Mus musculus Lbhd1 (LBH domain containing 1) [A0A087WPA0]

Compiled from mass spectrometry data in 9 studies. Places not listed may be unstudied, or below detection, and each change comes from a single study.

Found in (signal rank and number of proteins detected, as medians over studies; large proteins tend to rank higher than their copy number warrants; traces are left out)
retina | rank 580 of 2300 (9 studies, middle half 540 to 1200)

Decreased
homozygous Gpatch11 exon 4 deletion mutant vs wild type [retina of Gpatch11 wild-type and mutant mice, total lysate (input)]: 2-fold (n=4)
Rho P23H/WT retinitis pigmentosa model vs wild type [retinas of adult C57BL/6J mice]: 1.7-fold (n=8)
rd10 retinal degeneration vs wild type, both dark-reared [retina of dark-reared C57BL/6J mice at about postnatal day 37]: 1.7-fold (n=4)